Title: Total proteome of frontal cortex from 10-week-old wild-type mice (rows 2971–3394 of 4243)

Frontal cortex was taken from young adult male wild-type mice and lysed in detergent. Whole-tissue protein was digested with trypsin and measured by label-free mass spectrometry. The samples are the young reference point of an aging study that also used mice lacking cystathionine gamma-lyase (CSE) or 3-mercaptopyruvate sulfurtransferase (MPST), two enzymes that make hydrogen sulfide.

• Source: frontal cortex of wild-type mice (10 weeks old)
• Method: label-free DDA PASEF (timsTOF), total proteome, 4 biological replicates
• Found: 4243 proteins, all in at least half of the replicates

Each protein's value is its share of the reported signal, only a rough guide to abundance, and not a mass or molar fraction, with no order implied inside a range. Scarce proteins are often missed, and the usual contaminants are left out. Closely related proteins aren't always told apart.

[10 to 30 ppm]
Aamdc (Mth938 domain-containing protein) [Q8R0P4]; Abcb1a (ATP-dependent translocase ABCB1) [P21447]; Abcf1 (ATP-binding cassette sub-family F member 1) [Q6P542]; Abcf2 (ATP-binding cassette sub-family F member 2) [Q99LE6]; Abcg2 (Broad substrate specificity ATP-binding cassette transporter ABCG2) [Q7TMS5]; Abhd14b (Putative protein-lysine deacylase ABHD14B) [Q8VCR7]; Acbd6 (Acyl-CoA-binding domain-containing protein 6) [Q9D061]; Acox1 (Peroxisomal acyl-coenzyme A oxidase 1) [Q9R0H0]; Acp6 (Lysophosphatidic acid phosphatase type 6) [Q8BP40]; Acss1 (Acetyl-coenzyme A synthetase 2-like, mitochondrial) [Q99NB1]; Adam10 (Disintegrin and metalloproteinase domain-containing protein 10) [O35598]; Adar (Double-stranded RNA-specific adenosine deaminase) [Q99MU3]; Adgra1 (Adhesion G protein-coupled receptor A1) [Q8C4G9]; Adgrl2 (Adhesion G protein-coupled receptor L2) [Q8JZZ7]; Ago2 (Protein argonaute-2) [Q8CJG0]; Akt1s1 (Proline-rich AKT1 substrate 1) [Q9D1F4]; Aldh1a7 (Aldehyde dehydrogenase, cytosolic 1) [O35945]; Amacr (Alpha-methylacyl-CoA racemase) [O09174]; Amot (Angiomotin) [Q8VHG2]; Ankfy1 (Rabankyrin-5) [Q810B6]; Ankrd46 (Ankyrin repeat domain-containing protein 46) [Q8BTZ5]; Anp32b (Acidic leucine-rich nuclear phosphoprotein 32 family member B) [Q9EST5]; Apba2 (Amyloid-beta A4 precursor protein-binding family A member 2) [P98084].
Apc2 (Adenomatous polyposis coli protein 2) [Q9Z1K7]; Arhgap5 (Rho GTPase-activating protein 5) [P97393]; Arl8b (ADP-ribosylation factor-like protein 8B) [Q9CQW2]; Arpc1b (Actin-related protein 2/3 complex subunit 1B) [Q9WV32]; Arvcf (Splicing regulator ARVCF) [P98203]; Atad1 (Outer mitochondrial transmembrane helix translocase) [Q9D5T0]; Atp9a (Probable phospholipid-transporting ATPase IIA) [O70228]; Bcar1 (Breast cancer anti-estrogen resistance protein 1) [Q61140]; Bcas2 (Pre-mRNA-splicing factor SPF27) [Q9D287]; Becn1 (Beclin-1) [O88597]; Bmerb1 (bMERB domain-containing protein 1) [Q8R1Y2]; Bnip1 (Vesicle transport protein SEC20) [Q6QD59]; Braf (Serine/threonine-protein kinase B-raf) [P28028]; Brca2 (Breast cancer type 2 susceptibility protein homolog) [P97929]; Brinp1 (BMP/retinoic acid-inducible neural-specific protein 1) [Q920P3]; Brk1 (Protein BRICK1) [Q91VR8]; Bub3 (Mitotic checkpoint protein BUB3) [Q9WVA3]; C2cd5 (C2 domain-containing protein 5) [Q7TPS5]; Ca1 (Carbonic anhydrase 1) [P13634]; Ca14 (Carbonic anhydrase 14) [Q9WVT6]; Cab39 (Calcium-binding protein 39) [Q06138]; Carmil3 (Capping protein, Arp2/3 and myosin-I linker protein 3) [Q3UFQ8]; Cbl (E3 ubiquitin-protein ligase CBL) [P22682].
Cbx5 (Chromobox protein homolog 5) [Q61686]; Ccar1 (Cell division cycle and apoptosis regulator protein 1) [Q8CH18]; Ccdc154 (Coiled-coil domain-containing protein 154) [Q6RUT8]; Ccdc88a (Girdin) [Q5SNZ0]; Ccdc93 (Coiled-coil domain-containing protein 93) [Q7TQK5]; Cdh8 (Cadherin-8) [P97291]; Cdkn2aip (CDKN2A-interacting protein) [Q8BI72]; Celf3 (CUGBP Elav-like family member 3) [Q8CIN6]; Celf4 (CUGBP Elav-like family member 4) [Q7TSY6]; Cfap36 (Cilia- and flagella-associated protein 36) [Q8C6E0]; Cfdp1 (Craniofacial development protein 1) [O88271]; Chkb (Choline/ethanolamine kinase) [O55229]; Chm (Rab proteins geranylgeranyltransferase component A 1) [Q9QXG2]; CK054 (Ester hydrolase C11orf54 homolog) [Q91V76]; Clasp1 (CLIP-associating protein 1) [Q80TV8]; Clns1a (Methylosome subunit pICln) [Q61189]; Clpb (Mitochondrial disaggregase) [Q60649]; Cnnm1 (Metal transporter CNNM1) [Q0GA42]; Cnot1 (CCR4-NOT transcription complex subunit 1) [Q6ZQ08]; Cnot3 (CCR4-NOT transcription complex subunit 3) [Q8K0V4]; Cntn3 (Contactin-3) [Q07409]; Cntn6 (Contactin-6) [Q9JMB8]; Cobl (Protein cordon-bleu) [Q5NBX1].
Col18a1 (Collagen alpha-1(XVIII) chain) [P39061]; Commd6 (COMM domain-containing protein 6) [Q3V4B5]; Cops7b (COP9 signalosome complex subunit 7b) [Q8BV13]; Coq7 (NADPH-dependent 3-demethoxyubiquinone 3-hydroxylase, mitochondrial) [P97478]; Coro2a (Coronin-2A) [Q8C0P5]; Cplx3 (Complexin-3) [Q8R1B5]; Cpm (Carboxypeptidase M) [Q80V42]; Cpne9 (Copine-9) [Q1RLL3]; Cpsf1 (Cleavage and polyadenylation specificity factor subunit 1) [Q9EPU4]; Creb1 (Cyclic AMP-responsive element-binding protein 1) [Q01147]; Crocc2 (Ciliary rootlet coiled-coil protein 2) [F6XLV1]; Cryzl2 (Quinone oxidoreductase-like protein 2) [Q3UNZ8]; Csk (Tyrosine-protein kinase CSK) [P41241]; Csrp2 (Cysteine and glycine-rich protein 2) [P97314]; Cstf2 (Cleavage stimulation factor subunit 2) [Q8BIQ5]; Ctps1 (CTP synthase 1) [P70698]; Cxadr (Coxsackievirus and adenovirus receptor homolog) [P97792]; Cyb5r1 (NADH-cytochrome b5 reductase 1) [Q9DB73]; Daam1 (Disheveled-associated activator of morphogenesis 1) [Q8BPM0]; Dap3 (Small ribosomal subunit protein mS29) [Q9ER88]; Dcc (Netrin receptor DCC) [P70211]; Dctn6 (Dynactin subunit 6) [Q9WUB4]; Ddx21 (Nucleolar RNA helicase 2) [Q9JIK5].
Dffa (DNA fragmentation factor subunit alpha) [O54786]; Dglucy (D-glutamate cyclase, mitochondrial) [Q8BH86]; Dhrs4 (Dehydrogenase/reductase SDR family member 4) [Q99LB2]; Dhx30 (ATP-dependent RNA helicase DHX30) [Q99PU8]; Dis3l2 (DIS3-like exonuclease 2) [Q8CI75]; Dkc1 (H/ACA ribonucleoprotein complex subunit DKC1) [Q9ESX5]; Dmd (Dystrophin) [P11531]; Dnah5 (Dynein axonemal heavy chain 5) [Q8VHE6]; Dnaja4 (DnaJ homolog subfamily A member 4) [Q9JMC3]; Dnal1 (Dynein axonemal light chain 1) [Q05A62]; Doc2a (Double C2-like domain-containing protein alpha) [Q7TNF0]; Dock7 (Dedicator of cytokinesis protein 7) [Q8R1A4]; Dr1 (Protein Dr1) [Q91WV0]; Dsg2 (Desmoglein-2) [O55111]; Dusp15 (Dual specificity protein phosphatase 15) [Q8R4V2]; Dzank1 (Double zinc ribbon and ankyrin repeat-containing protein 1) [Q8C008]; Edc4 (Enhancer of mRNA-decapping protein 4) [Q3UJB9]; Efl1 (Elongation factor-like GTPase 1) [Q8C0D5]; Efnb1 (Ephrin-B1) [P52795]; Eif2a (Eukaryotic translation initiation factor 2A) [Q8BJW6]; Eif3l (Eukaryotic translation initiation factor 3 subunit L) [Q8QZY1]; Elavl2 (ELAV-like protein 2) [Q60899]; Emc1 (ER membrane protein complex subunit 1) [Q8C7X2].
Eno3 (Beta-enolase) [P21550]; Eny2 (Transcription and mRNA export factor ENY2) [Q9JIX0]; Ergic1 (Endoplasmic reticulum-Golgi intermediate compartment protein 1) [Q9DC16]; Esyt2 (Extended synaptotagmin-2) [Q3TZZ7]; Etnppl (Ethanolamine-phosphate phospho-lyase) [Q8BWU8]; Exd2 (Exonuclease 3'-5' domain-containing protein 2) [Q8VEG4]; Exoc6 (Exocyst complex component 6) [Q8R313]; F3 (Tissue factor) [P20352]; Faf1 (FAS-associated factor 1) [P54731]; Fam117b (Protein FAM117B) [Q3U3E2]; Fanci (Fanconi anemia group I protein homolog) [Q8K368]; Fbll1 (RNA 2'-O-methyltransferase FBLL1) [Q80WS3]; Fgb (Fibrinogen beta chain) [Q8K0E8]; Fmnl1 (Formin-like protein 1) [Q9JL26]; Fmr1 (Fragile X messenger ribonucleoprotein 1) [P35922]; Fn1 (Fibronectin) [P11276]; Frmd8 (FERM domain-containing protein 8) [Q3UFK8]; Fry (Protein furry homolog) [E9Q8I9]; Fsd1l (FSD1-like protein) [Q8BYN5]; Fth1 (Ferritin heavy chain) [P09528]; Fyco1 (FYVE and coiled-coil domain-containing protein 1) [Q8VDC1]; Gadd45gip1 (Large ribosomal subunit protein mL64) [Q9CR59]; Gamt (Guanidinoacetate N-methyltransferase) [O35969].
Gart (Trifunctional purine biosynthetic protein adenosine-3) [Q64737]; Gba2 (Non-lysosomal glucosylceramidase) [Q69ZF3]; Gc (Vitamin D-binding protein) [P21614]; Gcc2 (GRIP and coiled-coil domain-containing protein 2) [Q8CHG3]; Gcn1 (Stalled ribosome sensor GCN1) [E9PVA8]; Gfpt2 (Glutamine--fructose-6-phosphate aminotransferase [isomerizing] 2) [Q9Z2Z9]; Gid8 (Glucose-induced degradation protein 8 homolog) [Q9D7M1]; Gigyf2 (GRB10-interacting GYF protein 2) [Q6Y7W8]; Gna14 (Guanine nucleotide-binding protein subunit alpha-14) [P30677]; Gnpda1 (Glucosamine-6-phosphate deaminase 1) [O88958]; Golga1 (Golgin subfamily A member 1) [Q9CW79]; GOLGA7B (Golgin subfamily A member 7B) [Q9D428]; Golm2 (Protein GOLM2) [Q6P2L7]; Gpaa1 (GPI-anchor transamidase component GPAA1) [Q9WTK3]; Gpld1 (Phosphatidylinositol-glycan-specific phospholipase D) [O70362]; Gpsm1 (G-protein-signaling modulator 1) [Q6IR34]; Grip1 (Glutamate receptor-interacting protein 1) [Q925T6]; Grk6 (G protein-coupled receptor kinase 6) [O70293]; Grm1 (Metabotropic glutamate receptor 1) [P97772]; Grm7 (Metabotropic glutamate receptor 7) [Q68ED2]; Grsf1 (G-rich sequence factor 1) [Q8C5Q4]; Gstz1 (Maleylacetoacetate isomerase) [Q9WVL0]; Gtf2i (General transcription factor II-I) [Q9ESZ8].
Hbp1 (HMG box-containing protein 1) [Q8R316]; Hccs (Holocytochrome c-type synthase) [P53702]; Hcn4 (Potassium/sodium hyperpolarization-activated cyclic nucleotide-gated channel 4) [O70507]; Hdac11 (Histone deacetylase 11) [Q91WA3]; Hddc3 (Guanosine-3',5'-bis(diphosphate) 3'-pyrophosphohydrolase MESH1) [Q9D114]; Hexa (Beta-hexosaminidase subunit alpha) [P29416]; Hivep2 (Transcription factor HIVEP2) [Q3UHF7]; Hpcal1 (Hippocalcin-like protein 1) [P62748]; Hscb (Iron-sulfur cluster co-chaperone protein HscB) [Q8K3A0]; Hspa12b (Heat shock 70 kDa protein 12B) [Q9CZJ2]; Hspa13 (Heat shock 70 kDa protein 13) [Q8BM72]; Htatsf1 (17S U2 SnRNP complex component HTATSF1) [Q8BGC0]; Htra1 (Serine protease HTRA1) [Q9R118]; Igf2r (Cation-independent mannose-6-phosphate receptor) [Q07113]; Igsf9b (Protein turtle homolog B) [E9PZ19]; Ik (Protein Red) [Q9Z1M8]; Ipcef1 (Interactor protein for cytohesin exchange factors 1) [Q5DU31]; Iqch (IQ domain-containing protein H) [Q9D2K4]; Irs2 (Insulin receptor substrate 2) [P81122]; Itga6 (Integrin alpha-6) [Q61739]; Itgb8 (Integrin beta-8) [Q0VBD0]; Itih3 (Inter-alpha-trypsin inhibitor heavy chain H3) [Q61704]; Itm2b (Integral membrane protein 2B) [O89051].
Jam3 (Junctional adhesion molecule C) [Q9D8B7]; Jcad (Junctional cadherin 5-associated protein) [Q5DTX6]; Jpt1 (Jupiter microtubule associated homolog 1) [P97825]; Kalrn (Kalirin) [A2CG49]; Kcnb1 (Potassium voltage-gated channel subfamily B member 1) [Q03717]; Kcnd3 (A-type voltage-gated potassium channel KCND3) [Q9Z0V1]; Kcnma1 (Calcium-activated potassium channel subunit alpha-1) [Q08460]; Kctd8 (BTB/POZ domain-containing protein KCTD8) [Q50H33]; Kif1b (Kinesin-like protein KIF1B) [Q60575]; Kif9 (Kinesin-like protein KIF9) [Q9WV04]; Kifap3 (Kinesin-associated protein 3) [P70188]; Klhl10 (Kelch-like protein 10) [Q9D5V2]; Klhl11 (Kelch-like protein 11) [Q8CE33]; Kpna3 (Importin subunit alpha-4) [O35344]; Kpna6 (Importin subunit alpha-7) [O35345]; KV5AC (Ig kappa chain V-V region HP 93G7) [P01645]; Kyat3 (Kynurenine--oxoglutarate transaminase 3) [Q71RI9]; Lama2 (Laminin subunit alpha-2) [Q60675]; Lamb1 (Laminin subunit beta-1) [P02469]; Lamtor2 (Ragulator complex protein LAMTOR2) [Q9JHS3]; Lars2 (Probable leucine--tRNA ligase, mitochondrial) [Q8VDC0]; Lhpp (Phospholysine phosphohistidine inorganic pyrophosphate phosphatase) [Q9D7I5]; Lrfn4 (Leucine-rich repeat and fibronectin type-III domain-containing protein 4) [Q80XU8].
Lrrc4b (Leucine-rich repeat-containing protein 4B) [P0C192]; Lsm14a (Protein LSM14 homolog A) [Q8K2F8]; Lzts1 (Leucine zipper putative tumor suppressor 1) [P60853]; Magohb (Protein mago nashi homolog 2) [Q9CQL1]; Mcur1 (Mitochondrial calcium uniporter regulator 1) [Q9CXD6]; Mga (MAX gene-associated protein) [A2AWL7]; Micu3 (Calcium uptake protein 3, mitochondrial) [Q9CTY5]; Mlycd (Malonyl-CoA decarboxylase, mitochondrial) [Q99J39]; Mpdz (Multiple PDZ domain protein) [Q8VBX6]; Mri1 (Methylthioribose-1-phosphate isomerase) [Q9CQT1]; Mrpl2 (Large ribosomal subunit protein uL2m) [Q9D773]; Mrpl37 (Large ribosomal subunit protein mL37) [Q921S7]; Mrpl4 (Large ribosomal subunit protein uL4m) [Q9DCU6]; Mrpl41 (Large ribosomal subunit protein mL41) [Q9CQN7]; Mrpl46 (Large ribosomal subunit protein mL46) [Q9EQI8]; Mrps22 (Small ribosomal subunit protein mS22) [Q9CXW2]; Mrps27 (Small ribosomal subunit protein mS27) [Q8BK72]; Mrps30 (Large ribosomal subunit protein mL65) [Q9D0G0]; Mrps34 (Small ribosomal subunit protein mS34) [Q9JIK9]; Mtrex (Exosome RNA helicase MTR4) [Q9CZU3]; Myo9b (Unconventional myosin-IXb) [Q9QY06]; Naa15 (N-alpha-acetyltransferase 15, NatA auxiliary subunit) [Q80UM3]; Naa35 (N-alpha-acetyltransferase 35, NatC auxiliary subunit) [Q6PHQ8].
Nacad (NAC-alpha domain-containing protein 1) [Q5SWP3]; Nav3 (Neuron navigator 3) [Q80TN7]; Nme3 (Nucleoside diphosphate kinase 3) [Q9WV85]; Nolc1 (Nucleolar and coiled-body phosphoprotein 1) [E9Q5C9]; Nop58 (Nucleolar protein 58) [Q6DFW4]; Npc1 (NPC intracellular cholesterol transporter 1) [O35604]; Npdc1 (Neural proliferation differentiation and control protein 1) [Q64322]; Nrap (Nebulin-related-anchoring protein) [Q80XB4]; Nras (GTPase NRas) [P08556]; Nrxn2 (Neurexin-2) [E9Q7X7]; Nsmf (NMDA receptor synaptonuclear signaling and neuronal migration factor) [Q99NF2]; Nsun2 (RNA cytosine C(5)-methyltransferase NSUN2) [Q1HFZ0]; Nubp2 (Cytosolic Fe-S cluster assembly factor NUBP2) [Q9R061]; Nudt11 (Diphosphoinositol polyphosphate phosphohydrolase 3-beta) [P0C028]; Nudt16 (U8 snoRNA-decapping enzyme) [Q6P3D0]; Nup214 (Nuclear pore complex protein Nup214) [Q80U93]; Nup62 (Nuclear pore glycoprotein p62) [Q63850]; Omp (Olfactory marker protein) [Q64288]; Oplah (5-oxoprolinase) [Q8K010]; Osbpl11 (Oxysterol-binding protein-related protein 11) [Q8CI95]; Oscp1 (Protein OSCP1) [Q8BHW2]; Pars2 (Probable proline--tRNA ligase, mitochondrial) [Q8CFI5]; Parva (Alpha-parvin) [Q9EPC1].
Pcbd1 (Pterin-4-alpha-carbinolamine dehydratase) [P61458]; Pde12 (2',5'-phosphodiesterase 12) [Q3TIU4]; Pde1c (Dual specificity calcium/calmodulin-dependent 3',5'-cyclic nucleotide phosphodiesterase 1C) [Q64338]; Pde6d (Retinal rod rhodopsin-sensitive cGMP 3',5'-cyclic phosphodiesterase subunit delta) [O55057]; Pdzd11 (PDZ domain-containing protein 11) [Q9CZG9]; Pgam5 (Serine/threonine-protein phosphatase PGAM5, mitochondrial) [Q8BX10]; Pik3c3 (Phosphatidylinositol 3-kinase catalytic subunit type 3) [Q6PF93]; Pikfyve (1-phosphatidylinositol 3-phosphate 5-kinase) [Q9Z1T6]; Pitpnm3 (Membrane-associated phosphatidylinositol transfer protein 3) [Q3UHE1]; Plrg1 (Pleiotropic regulator 1) [Q922V4]; Plxna2 (Plexin-A2) [P70207]; Plxnc1 (Plexin-C1) [Q9QZC2]; Pmpcb (Mitochondrial-processing peptidase subunit beta) [Q9CXT8]; Pnkp (Bifunctional polynucleotide phosphatase/kinase) [Q9JLV6]; Pnpt1 (Polyribonucleotide nucleotidyltransferase 1, mitochondrial) [Q8K1R3]; Poldip3 (Polymerase delta-interacting protein 3) [Q8BG81]; Ppip5k1 (Inositol hexakisphosphate and diphosphoinositol-pentakisphosphate kinase 1) [A2ARP1]; Ppm1g (Protein phosphatase 1G) [Q61074]; Ppp1r11 (E3 ubiquitin-protein ligase PPP1R11) [Q8K1L5]; Ppp1r12c (Protein phosphatase 1 regulatory subunit 12C) [Q3UMT1]; Ppp1r3f (Protein phosphatase 1 regulatory subunit 3F) [Q9JIG4]; Ppp1r8 (Nuclear inhibitor of protein phosphatase 1) [Q8R3G1]; Ppp2ca (Serine/threonine-protein phosphatase 2A catalytic subunit alpha isoform) [P63330].
Ppp3r1 (Calcineurin subunit B type 1) [Q63810]; Pptc7 (Protein phosphatase PTC7 homolog) [Q6NVE9]; Prkaa2 (5'-AMP-activated protein kinase catalytic subunit alpha-2) [Q8BRK8]; Prmt5 (Protein arginine N-methyltransferase 5) [Q8CIG8]; Prpf40a (Pre-mRNA-processing factor 40 homolog A) [Q9R1C7]; Prrc2b (Protein PRRC2B) [Q7TPM1]; Ptcd3 (Small ribosomal subunit protein mS39) [Q14C51]; Ptprm (Receptor-type tyrosine-protein phosphatase mu) [P28828]; Purg (Purine-rich element-binding protein gamma) [Q8R4E6]; Pyhin1 (Pyrin and HIN domain-containing protein 1) [Q8BV49]; Pym1 (Partner of Y14 and mago) [Q8CHP5]; Rab13 (Ras-related protein Rab-13) [Q9DD03]; Rab30 (Ras-related protein Rab-30) [Q923S9]; Rab33a (Ras-related protein Rab-33A) [P97950]; Rab35 (Ras-related protein Rab-35) [Q6PHN9]; Rab3d (Ras-related protein Rab-3D) [P35276]; Rab9a (Ras-related protein Rab-9A) [Q9R0M6]; Rabepk (Rab9 effector protein with kelch motifs) [Q8VCH5]; Rabggtb (Geranylgeranyl transferase type-2 subunit beta) [P53612]; Rae1 (mRNA export factor) [Q8C570]; Ranbp9 (Ran-binding protein 9) [P69566]; Rasgrf1 (Ras-specific guanine nucleotide-releasing factor 1) [P27671]; Rasgrp2 (RAS guanyl-releasing protein 2) [Q9QUG9].
Rbm25 (RNA-binding protein 25) [B2RY56]; Rbsn (Rabenosyn-5) [Q80Y56]; Rgs10 (Regulator of G-protein signaling 10) [Q9CQE5]; Rgs12 (Regulator of G-protein signaling 12) [Q8CGE9]; Rgs20 (Regulator of G-protein signaling 20) [Q9QZB1]; Rgs9 (Regulator of G-protein signaling 9) [O54828]; Rictor (Rapamycin-insensitive companion of mTOR) [Q6QI06]; Rin1 (Ras and Rab interactor 1) [Q921Q7]; Ripor2 (Rho family-interacting cell polarization regulator 2) [Q80U16]; Rlbp1 (Retinaldehyde-binding protein 1) [Q9Z275]; Rmdn1 (Regulator of microtubule dynamics protein 1) [Q9DCV4]; Rnf14 (E3 ubiquitin-protein ligase RNF14) [Q9JI90]; Rnf17 (RING finger protein 17) [Q99MV7]; RO60 (RNA-binding protein Ro60) [O08848]; Robo1 (Roundabout homolog 1) [O89026]; Rpap3 (RNA polymerase II-associated protein 3) [Q9D706]; Rpl18a (Large ribosomal subunit protein eL20) [P62717]; Rpl34 (Large ribosomal subunit protein eL34) [Q9D1R9]; Rprd1a (Regulation of nuclear pre-mRNA domain-containing protein 1A) [Q8VDS4]; Rps6ka3 (Ribosomal protein S6 kinase alpha-3) [P18654]; Rps6ka5 (Ribosomal protein S6 kinase alpha-5) [Q8C050]; Rps6kb1 (Ribosomal protein S6 kinase beta-1) [Q8BSK8]; Rragb (Ras-related GTP-binding protein B) [Q6NTA4].
RtcA (RNA 3'-terminal phosphate cyclase) [Q9D7H3]; Rtn4rl2 (Reticulon-4 receptor-like 2) [Q7M6Z0]; Rufy2 (RUN and FYVE domain-containing protein 2) [Q8R4C2]; Ryr1 (Ryanodine receptor 1) [E9PZQ0]; Scamp2 (Secretory carrier-associated membrane protein 2) [Q9ERN0]; Scamp4 (Secretory carrier-associated membrane protein 4) [Q9JKV5]; Scn4a (Sodium channel protein type 4 subunit alpha) [Q9ER60]; Scrib (Protein scribble homolog) [Q80U72]; Scyl1 (N-terminal kinase-like protein) [Q9EQC5]; Selenof (Selenoprotein F) [Q9ERR7]; Selenoo (Protein adenylyltransferase SelO, mitochondrial) [Q9DBC0]; Serpinc1 (Antithrombin-III) [P32261]; Serpine2 (Glia-derived nexin) [Q07235]; Sestd1 (SEC14 domain and spectrin repeat-containing protein 1) [Q80UK0]; Setd3 (Actin-histidine N-methyltransferase) [Q91WC0]; Sez6 (Seizure protein 6) [Q7TSK2]; Shc3 (SHC-transforming protein 3) [Q61120]; Shisa9 (Protein shisa-9) [Q9CZN4]; Shtn1 (Shootin-1) [Q8K2Q9]; Skic8 (Superkiller complex protein 8) [Q9ERF3]; Slc12a9 (Solute carrier family 12 member 9) [Q99MR3]; Slc16a1 (Monocarboxylate transporter 1) [P53986]; Slc25a25 (Mitochondrial adenyl nucleotide antiporter SLC25A25) [A2ASZ8].
Slc30a1 (Proton-coupled zinc antiporter SLC30A1) [Q60738]; Slc39a6 (Zinc transporter ZIP6) [Q8C145]; Slc39a7 (Zinc transporter SLC39A7) [Q31125]; Slc44a2 (Choline transporter-like protein 2) [Q8BY89]; Slirp (SRA stem-loop-interacting RNA-binding protein, mitochondrial) [Q9D8T7]; Smap (Small acidic protein) [Q9R0P4]; Smarca2 (SWI/SNF-related matrix-associated actin-dependent regulator of chromatin subfamily A member 2) [Q6DIC0]; Smarca5 (SWI/SNF-related matrix-associated actin-dependent regulator of chromatin subfamily A member 5) [Q91ZW3]; Smarcb1 (SWI/SNF-related matrix-associated actin-dependent regulator of chromatin subfamily B member 1) [Q9Z0H3]; Smyd5 (Protein-lysine N-trimethyltransferase SMYD5) [Q3TYX3]; Snx15 (Sorting nexin-15) [Q91WE1]; Spast (Spastin) [Q9QYY8]; Specc1l (Cytospin-A) [Q2KN98]; Sphkap (A-kinase anchor protein SPHKAP) [Q6NSW3]; Sqor (Sulfide:quinone oxidoreductase, mitochondrial) [Q9R112]; Srp68 (Signal recognition particle subunit SRP68) [Q8BMA6]; Srprb (Signal recognition particle receptor subunit beta) [P47758]; Stam2 (Signal transducing adapter molecule 2) [O88811]; Stau1 (Double-stranded RNA-binding protein Staufen homolog 1) [Q9Z108]; Stk11 (Serine/threonine-protein kinase STK11) [Q9WTK7]; Stt3b (Dolichyl-diphosphooligosaccharide--protein glycosyltransferase subunit STT3B) [Q3TDQ1]; Sumo2 (Small ubiquitin-related modifier 2) [P61957]; Sun2 (SUN domain-containing protein 2) [Q8BJS4].
Supt5h (Transcription elongation factor SPT5) [O55201]; Supv3l1 (ATP-dependent RNA helicase SUPV3L1, mitochondrial) [Q80YD1]; Surf1 (Surfeit locus protein 1) [P09925]; Svip (Small VCP/p97-interacting protein) [Q3UZP4]; Syap1 (Synapse-associated protein 1) [Q9D5V6]; Synpo2 (Synaptopodin-2) [Q91YE8]; Syt11 (Synaptotagmin-11) [Q9R0N3]; Syt3 (Synaptotagmin-3) [O35681]; Syt6 (Synaptotagmin-6) [Q9R0N8]; Tab1 (TGF-beta-activated kinase 1 and MAP3K7-binding protein 1) [Q8CF89]; Tax1bp1 (Tax1-binding protein 1 homolog) [Q3UKC1]; Tax1bp3 (Tax1-binding protein 3) [Q9DBG9]; Tbc1d15 (TBC1 domain family member 15) [Q9CXF4]; Tbc1d9b (TBC1 domain family member 9B) [Q5SVR0]; Tbl2 (Transducin beta-like protein 2) [Q9R099]; Tcf25 (Ribosome quality control complex subunit TCF25) [Q8R3L2]; Tdrkh (Tudor and KH domain-containing protein) [Q80VL1]; Tecr (Very-long-chain enoyl-CoA reductase) [Q9CY27]; Tesc (Calcineurin B homologous protein 3) [Q9JKL5]; Thtpa (Thiamine-triphosphatase) [Q8JZL3]; Timm17b (Mitochondrial import inner membrane translocase subunit Tim17-B) [Q9Z0V7]; Tkfc (Triokinase/FMN cyclase) [Q8VC30]; Tmcc3 (Transmembrane and coiled-coil domain protein 3) [Q8R310].
Tmem43 (Transmembrane protein 43) [Q9DBS1]; Tmpo (Lamina-associated polypeptide 2, isoforms beta/delta/epsilon/gamma) [Q61029]; Tns3 (Tensin-3) [Q5SSZ5]; Traf3 (TNF receptor-associated factor 3) [Q60803]; Trp53i11 (Tumor protein p53-inducible protein 11) [Q4QQM4]; Tsc2 (Tuberin) [Q61037]; Tsc22d4 (TSC22 domain family protein 4) [Q9EQN3]; Ttc9 (Tetratricopeptide repeat protein 9A) [Q3V038]; Txndc15 (Thioredoxin domain-containing protein 15) [Q6P6J9]; U2af1 (Splicing factor U2AF 35 kDa subunit) [Q9D883]; Uba2 (SUMO-activating enzyme subunit 2) [Q9Z1F9]; Ube2q1 (Ubiquitin-conjugating enzyme E2 Q1) [Q7TSS2]; Ubxn4 (UBX domain-containing protein 4) [Q8VCH8]; Urb1 (Nucleolar pre-ribosomal-associated protein 1) [Q571H0]; Usp25 (Ubiquitin carboxyl-terminal hydrolase 25) [P57080]; Vamp3 (Vesicle-associated membrane protein 3) [P63024]; Vars2 (Valine--tRNA ligase, mitochondrial) [Q3U2A8]; Vps37b (Vacuolar protein sorting-associated protein 37B) [Q8R0J7]; Vps39 (Vam6/Vps39-like protein) [Q8R5L3]; Vps4b (Vacuolar protein sorting-associated protein 4B) [P46467]; Vwa3a (von Willebrand factor A domain-containing protein 3A) [Q3UVV9]; Vwa5b2 (von Willebrand factor A domain-containing protein 5B2) [Q3UR50]; Wars2 (Tryptophan--tRNA ligase, mitochondrial) [Q9CYK1].
Wasf2 (Actin-binding protein WASF2) [Q8BH43]; Washc1 (WASH complex subunit 1) [Q8VDD8]; Wdr82 (WD repeat-containing protein 82) [Q8BFQ4]; Wrn (Bifunctional 3'-5' exonuclease/ATP-dependent helicase WRN) [O09053]; Yjefn3 (YjeF N-terminal domain-containing protein 3) [F6W8I0]; Ythdf2 (YTH domain-containing family protein 2) [Q91YT7]; Ythdf3 (YTH domain-containing family protein 3) [Q8BYK6]; Zbtb8os (Protein archease) [Q505B7]; Zc3h15 (Zinc finger CCCH domain-containing protein 15) [Q3TIV5]; Zzef1 (Zinc finger ZZ-type and EF-hand domain-containing protein 1) [Q5SSH7].